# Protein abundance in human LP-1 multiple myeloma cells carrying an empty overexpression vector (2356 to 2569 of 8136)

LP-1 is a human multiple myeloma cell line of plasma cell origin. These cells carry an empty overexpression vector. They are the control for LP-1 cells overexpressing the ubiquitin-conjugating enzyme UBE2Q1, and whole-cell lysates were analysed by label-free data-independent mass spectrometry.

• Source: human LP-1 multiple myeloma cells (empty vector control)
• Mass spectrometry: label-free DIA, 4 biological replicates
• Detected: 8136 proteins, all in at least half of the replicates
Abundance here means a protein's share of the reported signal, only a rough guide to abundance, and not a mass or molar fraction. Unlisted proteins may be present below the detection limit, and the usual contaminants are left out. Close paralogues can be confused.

gene name	accession	description	abundance (ppm)
SBNO1	A3KN83	Protein strawberry notch homolog 1	51
SMS	P52788	Spermine synthase	51
VPS26B	Q4G0F5	Vacuolar protein sorting-associated protein 26B	51
CCDC134	Q9H6E4	Coiled-coil domain-containing protein 134	51
OCIAD1	Q9NX40	OCIA domain-containing protein 1	51
ALDH3A2	P51648	Aldehyde dehydrogenase family 3 member A2	51
LGALS3	P17931	Galectin-3	51
JUNB	P17275	Transcription factor JunB	51
HERC5	Q9UII4	E3 ISG15--protein ligase HERC5	51
UBR4	Q5T4S7	E3 ubiquitin-protein ligase UBR4	51
FTSJ3	Q8IY81	pre-rRNA 2'-O-ribose RNA methyltransferase FTSJ3	51
ZMYM2	Q9UBW7	Zinc finger MYM-type protein 2	51
MGST3	O14880	Glutathione S-transferase 3, mitochondrial	51
ALG5	Q9Y673	Dolichyl-phosphate beta-glucosyltransferase	51
SNX27	Q96L92	Sorting nexin-27	51
LSM14B	Q9BX40	Protein LSM14 homolog B	51
RAB27A	P51159	Ras-related protein Rab-27A	51
GINS2	Q9Y248	DNA replication complex GINS protein PSF2	51
KDM3B	Q7LBC6	Lysine-specific demethylase 3B	51
MAP1LC3B2/MAP1LC3B	A6NCE7	Microtubule-associated protein 1 light chain 3 beta 2	51
ADSL	P30566	Adenylosuccinate lyase	51
ZFPL1	O95159	Zinc finger protein-like 1	51
ADK	P55263	Adenosine kinase	50
MT-ATP6	P00846	ATP synthase F(0) complex subunit a	50
ISOC2	Q96AB3	Isochorismatase domain-containing protein 2	50
ALDH1B1	P30837	Aldehyde dehydrogenase X, mitochondrial	50
CTNNA1	P35221	Catenin alpha-1	50
PDE12	Q6L8Q7	2',5'-phosphodiesterase 12	50
BCL7B	Q9BQE9	B-cell CLL/lymphoma 7 protein family member B	50
NADK2	Q4G0N4	NAD kinase 2, mitochondrial	50
TOLLIP	Q9H0E2	Toll-interacting protein	50
UTP3	Q9NQZ2	Something about silencing protein 10	50
HBS1L	Q9Y450	HBS1-like protein	50
ERI1	Q8IV48	3'-5' exoribonuclease 1	50
GIT1	Q9Y2X7	ARF GTPase-activating protein GIT1	50
ERI3	O43414	ERI1 exoribonuclease 3	50
NFKB2	Q00653	Nuclear factor NF-kappa-B p100 subunit	50
ARFGAP2	Q8N6H7	ADP-ribosylation factor GTPase-activating protein 2	50
LAGE3	Q14657	EKC/KEOPS complex subunit LAGE3	50
LPCAT2	Q7L5N7	Lysophosphatidylcholine acyltransferase 2	50
AKAP8	O43823	A-kinase anchor protein 8	50
NSDHL	Q15738	Sterol-4-alpha-carboxylate 3-dehydrogenase, decarboxylating	50
ELF1	P32519	ETS-related transcription factor Elf-1	50
MRPL46	Q9H2W6	Large ribosomal subunit protein mL46	50
MAP2K3	P46734	Dual specificity mitogen-activated protein kinase kinase 3	50
MEPCE	Q7L2J0	7SK snRNA methylphosphate capping enzyme	50
GRHPR	Q9UBQ7	Glyoxylate reductase/hydroxypyruvate reductase	50
GTF2F1	P35269	General transcription factor IIF subunit 1	50
ESF1	Q9H501	ESF1 homolog	50
RAI1	Q7Z5J4	Retinoic acid-induced protein 1	50
MAVS	Q7Z434	Mitochondrial antiviral-signaling protein	50
PPP1R10	Q96QC0	Serine/threonine-protein phosphatase 1 regulatory subunit 10	50
RCOR3	Q9P2K3	REST corepressor 3	50
ZMYND8	Q9ULU4	MYND-type zinc finger-containing chromatin reader ZMYND8	50
NSUN5	Q96P11	28S rRNA (cytosine-C(5))-methyltransferase	50
PHPT1	Q9NRX4	14 kDa phosphohistidine phosphatase	50
ARID3A	Q99856	AT-rich interactive domain-containing protein 3A	49
RCL1	Q9Y2P8	RNA 3'-terminal phosphate cyclase-like protein	49
POLR3A	O14802	DNA-directed RNA polymerase III subunit RPC1	49
MFAP1	P55081	Microfibrillar-associated protein 1	49
SH3BP1	Q9Y3L3	SH3 domain-binding protein 1	49
RIC8A	Q9NPQ8	Chaperone Ric-8A	49
BRD9	Q9H8M2	Bromodomain-containing protein 9	49
NOP53	Q9NZM5	Ribosome biogenesis protein NOP53	49
POFUT2	Q9Y2G5	GDP-fucose protein O-fucosyltransferase 2	49
TPMT	P51580	Thiopurine S-methyltransferase	49
ARL8B	Q9NVJ2	ADP-ribosylation factor-like protein 8B	49
PLGRKT	Q9HBL7	Plasminogen receptor (KT)	49
ADNP	Q9H2P0	Activity-dependent neuroprotector homeobox protein	49
MCCC1	Q96RQ3	Methylcrotonoyl-CoA carboxylase subunit alpha, mitochondrial	49
ATP5IF1	Q9UII2	ATPase inhibitor, mitochondrial	49
C8orf82	Q6P1X6	UPF0598 protein C8orf82	49
EMC8	O43402	ER membrane protein complex subunit 8	49
PRRC2A	P48634	Protein PRRC2A	49
PPIL4	Q8WUA2	Peptidyl-prolyl cis-trans isomerase-like 4	49
PURA	Q00577	Transcriptional activator protein Pur-alpha	49
HCCS	P53701	Holocytochrome c-type synthase	49
PLEKHA2	Q9HB19	Pleckstrin homology domain-containing family A member 2	49
MRPS26	Q9BYN8	Small ribosomal subunit protein mS26	49
RPE	Q96AT9	Ribulose-phosphate 3-epimerase	49
TUBA3C/TUBA3D	P0DPH7	Tubulin alpha-3C chain	49
MRPL23	Q16540	Large ribosomal subunit protein uL23m	49
ZZEF1	O43149	Zinc finger ZZ-type and EF-hand domain-containing protein 1	49
ARHGAP17	Q68EM7	Rho GTPase-activating protein 17	49
UBE4A	Q14139	Ubiquitin conjugation factor E4 A	49
NAA80	Q93015	N-alpha-acetyltransferase 80	49
TP53BP1	Q12888	TP53-binding protein 1	49
EXOSC7	Q15024	Exosome complex component RRP42	49
SNRPA	P09012	U1 small nuclear ribonucleoprotein A	49
GAS2	O43903	Growth arrest-specific protein 2	49
TSC2	P49815	Tuberin	49
RNGTT	O60942	mRNA-capping enzyme	49
SEC23A	Q15436	Protein transport protein Sec23A	49
GPHN	Q9NQX3	Gephyrin	49
MRI1	Q9BV20	Methylthioribose-1-phosphate isomerase	49
FTO	Q9C0B1	Alpha-ketoglutarate-dependent dioxygenase FTO	49
CLPX	O76031	ATP-dependent clpX-like chaperone, mitochondrial	49
MAN2C1	Q9NTJ4	Alpha-mannosidase 2C1	49
PATL1	Q86TB9	Protein PAT1 homolog 1	49
CREG1	O75629	Protein CREG1	49
ARFGAP1	Q8N6T3	ADP-ribosylation factor GTPase-activating protein 1	49
HEBP2	Q9Y5Z4	Heme-binding protein 2	49
RABL6	Q3YEC7	Rab-like protein 6	49
GCLM	P48507	Glutamate--cysteine ligase regulatory subunit	49
PML	P29590	Protein PML	48
MRPL9	Q9BYD2	Large ribosomal subunit protein bL9m	48
KMT2B	Q9UMN6	Histone-lysine N-methyltransferase 2B	48
CUL5	Q93034	Cullin-5	48
TMEM11	P17152	Transmembrane protein 11, mitochondrial	48
LTN1	O94822	E3 ubiquitin-protein ligase listerin	48
RPAP3	Q9H6T3	RNA polymerase II-associated protein 3	48
NLN	Q9BYT8	Neurolysin, mitochondrial	48
VIRMA	Q69YN4	Protein virilizer homolog	48
CASP7	P55210	Caspase-7	48
EIF2AK2	P19525	Interferon-induced, double-stranded RNA-activated protein kinase	48
CYP51A1	Q16850	Lanosterol 14-alpha demethylase	48
SKIC2	Q15477	Superkiller complex protein 2	48
NGLY1	Q96IV0	Peptide-N(4)-(N-acetyl-beta-glucosaminyl)asparagine amidase	48
HEXIM1	O94992	Protein HEXIM1	48
UTP15	Q8TED0	U3 small nucleolar RNA-associated protein 15 homolog	48
PIGS	Q96S52	GPI-anchor transamidase component PIGS	48
ARSA	P15289	Arylsulfatase A	48
RHEB	Q15382	GTP-binding protein Rheb	48
PTGES2	Q9H7Z7	Prostaglandin E synthase 2	48
DHPS	P49366	Deoxyhypusine synthase	48
NUDT1	P36639	Oxidized purine nucleoside triphosphate hydrolase	48
SIRT6	Q8N6T7	NAD-dependent protein deacylase sirtuin-6	48
CWF19L1	Q69YN2	CWF19-like protein 1	48
SIN3A	Q96ST3	Paired amphipathic helix protein Sin3a	48
RAB8B	Q92930	Ras-related protein Rab-8B	48
FOXRED1	Q96CU9	FAD-dependent oxidoreductase domain-containing protein 1	48
ASF1B	Q9NVP2	Histone chaperone ASF1B	48
FN3KRP	Q9HA64	Ketosamine-3-kinase	48
S100A13	Q99584	Protein S100-A13	48
INTS13	Q9NVM9	Integrator complex subunit 13	47
POLR3E	Q9NVU0	DNA-directed RNA polymerase III subunit RPC5	47
NGDN	Q8NEJ9	Neuroguidin	47
RPUSD3	Q6P087	Mitochondrial mRNA pseudouridine synthase RPUSD3	47
TTC13	Q8NBP0	Tetratricopeptide repeat protein 13	47
MRPL38	Q96DV4	Large ribosomal subunit protein mL38	47
BPNT2	Q9NX62	Golgi-resident adenosine 3',5'-bisphosphate 3'-phosphatase	47
NCDN	Q9UBB6	Neurochondrin	47
UBR5	O95071	E3 ubiquitin-protein ligase UBR5	47
PITRM1	Q5JRX3	Presequence protease, mitochondrial	47
ISCU	Q9H1K1	Iron-sulfur cluster assembly enzyme ISCU	47
TMC6	Q7Z403	Transmembrane channel-like protein 6	47
SAR1B	Q9Y6B6	Small COPII coat GTPase SAR1B	47
NDUFB9	Q9Y6M9	NADH dehydrogenase [ubiquinone] 1 beta subcomplex subunit 9	47
PTPN11	Q06124	Tyrosine-protein phosphatase non-receptor type 11	47
TRIO	O75962	Triple functional domain protein	47
RSF1	Q96T23	Remodeling and spacing factor 1	47
NOP9	Q86U38	Nucleolar protein 9	47
RABIF	P47224	Guanine nucleotide exchange factor MSS4	47
DDRGK1	Q96HY6	DDRGK domain-containing protein 1	47
DDX56	Q9NY93	Probable ATP-dependent RNA helicase DDX56	47
PTDSS1	P48651	Phosphatidylserine synthase 1	47
XAB2	Q9HCS7	Pre-mRNA-splicing factor SYF1	47
ACSL1	P33121	Long-chain-fatty-acid--CoA ligase 1	47
CISD2	Q8N5K1	CDGSH iron-sulfur domain-containing protein 2	47
LRRK1	Q38SD2	Leucine-rich repeat serine/threonine-protein kinase 1	47
C11orf98	E9PRG8	Uncharacterized protein C11orf98	47
PRUNE1	Q86TP1	Exopolyphosphatase PRUNE1	47
UGDH	O60701	UDP-glucose 6-dehydrogenase	47
ROCK1	Q13464	Rho-associated protein kinase 1	47
SYAP1	Q96A49	Synapse-associated protein 1	47
APP	P05067	Amyloid-beta precursor protein	47
MRPL19	P49406	Large ribosomal subunit protein bL19m	47
MRPS34	P82930	Small ribosomal subunit protein mS34	47
BIRC6	Q9NR09	Dual E2 ubiquitin-conjugating enzyme/E3 ubiquitin-protein ligase BIRC6	47
ITSN2	Q9NZM3	Intersectin-2	47
BASP1	P80723	Brain acid soluble protein 1	47
CYB5B	O43169	Cytochrome b5 type B	47
MCRIP1	C9JLW8	Mapk-regulated corepressor-interacting protein 1	46
IGBP1	P78318	Immunoglobulin-binding protein 1	46
L2HGDH	Q9H9P8	L-2-hydroxyglutarate dehydrogenase, mitochondrial	46
LRWD1	Q9UFC0	Leucine-rich repeat and WD repeat-containing protein 1	46
DCAF7	P61962	DDB1- and CUL4-associated factor 7	46
TNPO2	O14787	Transportin-2	46
ACBD3	Q9H3P7	Golgi resident protein GCP60	46
SREK1	Q8WXA9	Splicing regulatory glutamine/lysine-rich protein 1	46
NKRF	O15226	NF-kappa-B-repressing factor	46
PCYT2	Q99447	Ethanolamine-phosphate cytidylyltransferase	46
BCKDK	O14874	Branched-chain alpha-ketoacid dehydrogenase kinase	46
CTDSPL2	Q05D32	CTD small phosphatase-like protein 2	46
TRMT5	Q32P41	tRNA (guanine(37)-N(1))-methyltransferase	46
APOBEC3G	Q9HC16	DNA dC->dU-editing enzyme APOBEC-3G	46
PEX14	O75381	Peroxisomal membrane protein PEX14	46
MOV10	Q9HCE1	Helicase MOV-10	46
ABHD12	Q8N2K0	Lysophosphatidylserine lipase ABHD12	46
TRIM65	Q6PJ69	E3 ubiquitin-protein ligase TRIM65	46
FMR1	Q06787	Fragile X messenger ribonucleoprotein 1	46
IGF2R	P11717	Cation-independent mannose-6-phosphate receptor	46
THOC6	Q86W42	THO complex subunit 6	46
EHD4	Q9H223	EH domain-containing protein 4	46
ALG9	Q9H6U8	Alpha-1,2-mannosyltransferase ALG9	46
TRPV2	Q9Y5S1	Transient receptor potential cation channel subfamily V member 2	46
XPOT	O43592	Exportin-T	46
WBP4	O75554	WW domain-binding protein 4	46
NSUN4	Q96CB9	5-cytosine rRNA methyltransferase NSUN4	46
CDC40	O60508	Pre-mRNA-processing factor 17	46
ADPRS	Q9NX46	ADP-ribosylhydrolase ARH3	46
RBMXL1	Q96E39	RNA binding motif protein, X-linked-like-1	46
MRPS18A	Q9NVS2	Large ribosomal subunit protein mL66	46
PSMG2	Q969U7	Proteasome assembly chaperone 2	46
AP3S1	Q92572	AP-3 complex subunit sigma-1	46
KIF11	P52732	Kinesin-like protein KIF11	45
SEC11A	P67812	Signal peptidase complex catalytic subunit SEC11A	45
POGLUT2	Q6UW63	Protein O-glucosyltransferase 2	45
DIDO1	Q9BTC0	Death-inducer obliterator 1	45
GAMT	Q14353	Guanidinoacetate N-methyltransferase	45
MRPS25	P82663	Small ribosomal subunit protein mS25	45
ILVBL	A1L0T0	2-hydroxyacyl-CoA lyase 2	45
RTF2	Q9BY42	Replication termination factor 2	45
LAMTOR5	O43504	Ragulator complex protein LAMTOR5	45